## Oryza sativa Os07g0657200 (Os07g0657200 protein)

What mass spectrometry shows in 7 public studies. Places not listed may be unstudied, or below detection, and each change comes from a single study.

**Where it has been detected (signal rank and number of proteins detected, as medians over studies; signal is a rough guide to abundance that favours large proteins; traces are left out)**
• cultured cells  no. 110 of 1900 (1 study)
• seedling  no. 330 of 4200 (1 study)
• shoot (Oryza sativa with Rhizoctonia solani)  no. 400 of 4300 (1 study)
• shoot  no. 450 of 4300 (1 study)
• leaf  no. 1000 of 7700 (4 studies, 940 to 1400)
• seed  no. 960 of 6000 (1 study)

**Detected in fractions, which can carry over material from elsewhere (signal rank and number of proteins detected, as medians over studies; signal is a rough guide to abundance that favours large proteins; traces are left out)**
• shoot, extracellular vesicles  no. 380 of 3900 (1 study)
• shoot, extracellular vesicles (Oryza sativa with Rhizoctonia solani)  no. 420 of 3300 (1 study)